Proteome of Sulfurospirillum multivorans cells fermenting pyruvate (rows 1–188 of 1132)

Sulfurospirillum multivorans is a free-living epsilonproteobacterium that normally respires, for example using fumarate as an electron acceptor. Here the cells were grown on pyruvate alone, with no electron acceptor, after adapting to fermentative growth. Under these conditions the bacterium oxidises pyruvate to acetate and releases hydrogen, and also makes lactate and succinate. Whole cells were lysed and their proteins identified by shotgun mass spectrometry.

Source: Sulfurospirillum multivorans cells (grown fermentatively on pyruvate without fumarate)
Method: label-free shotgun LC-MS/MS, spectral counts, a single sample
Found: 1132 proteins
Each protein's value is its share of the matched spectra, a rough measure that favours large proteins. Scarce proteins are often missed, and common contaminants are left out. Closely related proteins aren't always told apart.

Gene name,Protein,Share (ppm)
SMUL_2101,Aldehyde oxidoreductase,36000
por,Pyruvate-ferredoxin/flavodoxin oxidoreductase,27000
SMUL_0627,Outer membrane porin,24000
SMUL_3013,Porin,20000
ansA,L-asparagine amidohydrolase,17000
aspA2,Aspartate ammonia-lyase,15000
SMUL_0926,Outer membrane porin,13000
SMUL_2633,Outer membrane peptidoglycan-binding protein,11000
tuf,Elongation factor Tu,11000
SMUL_0547,Heat shock protein Hsp20,10000
SMUL_2868,"Extracellular solute-binding protein, family 1",9300
frdA,Fumarate reductase flavoprotein subunit,8000
SMUL_1631,"Periplasmic component of nickel/cobalt ECF transporter, NikK",7800
glnA,Glutamine synthetase,7600
pta,Phosphate acetyltransferase,7300
fdhA3,"Formate dehydrogenase, catalytic subunit alpha FdhA",7000
atpD,ATP synthase subunit beta,6700
SMUL_0636,Outer membrane porin,6600
groL,Chaperonin GroEL,6600
hup,DNA-binding protein HU-beta,5900
dnaK,Chaperone protein DnaK,5800
SMUL_0639,"Amino acid ABC transporter, amino acid-binding protein LivJ/LivK-like",5700
hyfG,"Hydrogenase-4 component G, large subunit",5700
htpG,Chaperone protein HtpG,5700
pal,Peptidoglycan-associated lipoprotein,5500
rpoB,DNA-directed RNA polymerase subunit beta,5400
SMUL_0787,D-lactate dehydrogenase (cytochrome),5000
fusA,Elongation factor G,4800
rpoC,DNA-directed RNA polymerase subunit beta',4800
SMUL_1318,"Oxidoreductase, YkgE/YkgF-like",4700
cheA,histidine kinase,4400
frdB,Fumarate reductase iron-sulfur subunit,4100
acnB,Aconitate hydratase B,3900
rplL,Large ribosomal subunit protein bL12,3800
gltB,Glutamate synthase,3700
icd,Isocitrate dehydrogenase,3700
aor,Aldehyde ferredoxin oxidoreductase,3600
atpA,ATP synthase subunit alpha,3600
carB,Carbamoyl phosphate synthase large chain,3500
ackA,Acetate kinase,3400
SMUL_0810,Methyl-accepting chemotaxis protein,3200
SMUL_2094,Xanthine dehydrogenase accessory protein,3100
SMUL_3260,DUF3373 domain-containing protein,3100
SMUL_1930,3-amino-5-hydroxybenzoic acid synthase family protein,2900
clpB,Chaperone protein ClpB,2800
lon,Lon protease,2800
infB,Translation initiation factor IF-2,2700
SMUL_1965,Periplasmic serine endoprotease,2600
pnp,Polyribonucleotide nucleotidyltransferase,2600
SMUL_0766,histidine kinase,2600
SMUL_1016,P-type Zn(2+) transporter,2500
SMUL_0798,SSU ribosomal protein S1p,2500
rpoA,DNA-directed RNA polymerase subunit alpha,2400
pckA,Phosphoenolpyruvate carboxykinase (ATP),2400
guaB,Inosine-5'-monophosphate dehydrogenase,2300
SMUL_0310,Outer membrane protein assembly factor BamA,2300
hydB,Membrane-bound NiFe hydrogenase large subunit,2300
SMUL_1680,"Fumarate hydratase class I / tartrate dehydratase, alpha subunit",2200
ftsH,ATP-dependent zinc metalloprotease FtsH,2200
citE,Citrate lyase subunit beta,2200
SMUL_0789,Oxaloacetate decarboxylase alpha chain,2200
SMUL_0406,"TRAP transporter solute receptor, TAXI family",2200
argG,Argininosuccinate synthase,2100
tig,Trigger factor,2100
secA,Protein translocase subunit SecA,2100
purL,Phosphoribosylformylglycinamidine synthase subunit PurL,2100
SMUL_2085,Outer membrane receptor,2000
ccoO,Cbb3-type cytochrome c oxidase subunit CcoO,2000
SMUL_2638,NADH-dependent butanol dehydrogenase A,2000
proX,L-proline glycine betaine binding ABC transporter protein ProX,2000
SMUL_0845,Fibronectin domain-containing lipoprotein,2000
prc2,Carboxy-terminal-processing protease,2000
SMUL_1915,Periplasmic monocarboxylate binding protein of TRAP transport system,1900
cheV,Chemotaxis protein CheV,1900
tsf,Elongation factor Ts,1900
SMUL_0274,"Molybdopterin oxidoreductase, chain A",1900
rpsB,Small ribosomal subunit protein uS2,1900
SMUL_0229,Aspartate aminotransferase,1900
nadE,NH(3)-dependent NAD(+) synthetase,1900
SMUL_1089,Ribosome hibernation promoting factor,1800
SMUL_1317,YkgG-like protein,1800
purH,Bifunctional purine biosynthesis protein PurH,1800
SMUL_1029,Ferritin-like protein,1800
ilvC,Ketol-acid reductoisomerase (NADP(+)),1800
pheT,Phenylalanine--tRNA ligase beta subunit,1800
SMUL_0182,Glutamine-binding periplasmic protein,1700
hyfA,"Hydrogenase-4 component A, iron-sulfur cluster containing subunit",1700
SMUL_3194,Flagellin,1700
SMUL_0314,Two-component system response regulator,1700
serA,D-3-phosphoglycerate dehydrogenase,1700
rplB,Large ribosomal subunit protein uL2,1700
pyk,Pyruvate kinase,1700
gyrA,DNA gyrase subunit A,1700
SMUL_0240,"Membrane protease subunit, stomatin/prohibitin-like protein",1700
prs,Ribose-phosphate pyrophosphokinase,1700
purC,Phosphoribosylaminoimidazole-succinocarboxamide synthase,1600
glnS,Glutamine--tRNA ligase,1600
rpsD,Small ribosomal subunit protein uS4,1600
SMUL_3279,Sulfurtransferase,1600
atpG,ATP synthase gamma chain,1600
fdhA2,"Formate dehydrogenase, subunit alpha FdhA",1600
alaS,Alanine--tRNA ligase,1600
thrS,Threonine--tRNA ligase,1600
metG,Methionine--tRNA ligase,1600
tpx,Thiol peroxidase,1600
eno,Enolase,1600
SMUL_2042,Peptidyl-prolyl cis-trans isomerase,1600
pgk,Phosphoglycerate kinase,1600
bipA,Large ribosomal subunit assembly factor BipA,1600
maeB,NADP-dependent malic enzyme,1500
rplA,Large ribosomal subunit protein uL1,1500
rnj,Ribonuclease J,1500
thiC,Phosphomethylpyrimidine synthase,1500
SMUL_0301,26 kDa antigen,1500
SMUL_2100,FeS oxidoreductase,1500
leuB,3-isopropylmalate dehydrogenase,1500
purA,Adenylosuccinate synthetase,1500
citF,Citrate lyase alpha chain,1500
hyfI,"Hydrogenase-4 component I, small subunit",1500
SMUL_2852,TonB-dependent receptor,1500
guaA,GMP synthase [glutamine-hydrolyzing],1500
ppa1,inorganic diphosphatase,1500
proS,Proline--tRNA ligase,1500
glyA1,Serine hydroxymethyltransferase,1500
SMUL_1679,"Fumarate hydratase / tartrate dehydratase class I, beta subunit",1500
rho,Transcription termination factor Rho,1500
SMUL_0554,Dynamin-like domain-containing protein,1400
gyrB,DNA gyrase subunit B,1400
asd,Aspartate-semialdehyde dehydrogenase,1400
pyrG,CTP synthase,1400
gapA,Glyceraldehyde-3-phosphate dehydrogenase,1400
oorA,"2-oxoglutarate oxidoreductase, alpha subunit",1400
ileS,Isoleucine--tRNA ligase,1400
clpA,Chaperone protein ClpB,1400
nrdD,"Ribonucleotide reductase of class III (Anaerobic), large subunit",1400
tyrS,Tyrosine--tRNA ligase,1400
SMUL_0356,TraT complement resistance protein,1400
SMUL_2865,"ABC-type tungstate transport system, periplasmic binding protein",1400
rplE,Large ribosomal subunit protein uL5,1400
leuA,2-isopropylmalate synthase,1400
leuS,Leucine--tRNA ligase,1400
metE,5-methyltetrahydropteroyltriglutamate--homocysteine S-methyltransferase,1400
lysC,Aspartokinase,1300
SMUL_2938,RNA helicase,1300
SMUL_1347,Ferritin-like protein,1300
SMUL_0692,Protein TolB,1300
pgi,Glucose-6-phosphate isomerase,1300
accC,Biotin carboxylase,1300
SMUL_1608,Methyl-accepting chemotaxis protein,1300
SMUL_0553,Dynamin-like domain-containing protein,1300
SMUL_0595,DUF945 domain-containing protein,1300
rfbB2,"dTDP-glucose 4,6-dehydratase",1300
ppiD,Peptidyl-prolyl cis-trans isomerase ppiD,1300
SMUL_1359,"RND efflux system, membrane fusion protein CmeA",1300
pstS,"Phosphate ABC transporter, periplasmic phosphate-binding protein PstS",1300
SMUL_2548,ATP binding protein,1300
dnaN,Beta sliding clamp,1300
SMUL_1253,Membrane protein,1300
SMUL_2294,C4-type zinc ribbon domain-containing protein,1300
SMUL_2488,Phosphomannomutase / phosphoglucomutase,1200
SMUL_2275,Oligoendopeptidase F,1200
SMUL_1034,Lactate utilization protein B,1200
SMUL_0463,"Amino acid ABC transporter, amino acid-binding protein LivJ/LivK-like",1200
argD,Acetylornithine aminotransferase,1200
tdcB,Threonine ammonia-lyase,1200
carA,Carbamoyl phosphate synthase small chain,1200
rpoD,RNA polymerase sigma factor SigA,1200
SMUL_0201,NADH-ubiquinone oxidoreductase chain G,1200
SMUL_0422,ATP-binding protein,1200
fabI,Enoyl-[acyl-carrier-protein] reductase,1200
SMUL_1087,Zinc protease-like protein,1200
aspS,Aspartate--tRNA(Asp/Asn) ligase,1200
serS,Serine--tRNA ligase,1200
SMUL_2918,Periplasmic thioredoxin domain-containing protein,1100
SMUL_3232,NosL family protein,1100
SMUL_0761,Pyrrolo-quinoline quinone repeat domain-containing protein,1100
metK,Methionine adenosyltransferase,1100
lysS,Lysine--tRNA ligase,1100
gltX2,Glutamate--tRNA ligase,1100
mreB1,Cell shape-determining protein MreB,1100
SMUL_2131,"Branched-chain amino acid binding protein, LivJ-like",1100
top1,DNA topoisomerase 1,1100
ilvD,Dihydroxy-acid dehydratase,1100
SMUL_2300,Chemotaxis protein,1100
SMUL_1623,Thioredoxin reductase,1100
SMUL_0694,TPR repeat containing periplasmic protein,1100
SMUL_2669,Transketolase,1100
cisY,Citrate synthase,1100

Pyruvate:ferredoxin oxidoreductase, which oxidises pyruvate to acetyl-CoA, ranks near the top alongside abundant outer membrane porins. Phosphate acetyltransferase and acetate kinase, which turn acetyl-CoA into acetate, are also prominent, as are the large and small subunits of the hydrogenase 4-like enzyme thought to produce hydrogen during fermentation. Fumarate reductase subunits are detected even though no fumarate was supplied, which fits the succinate this species forms while fermenting.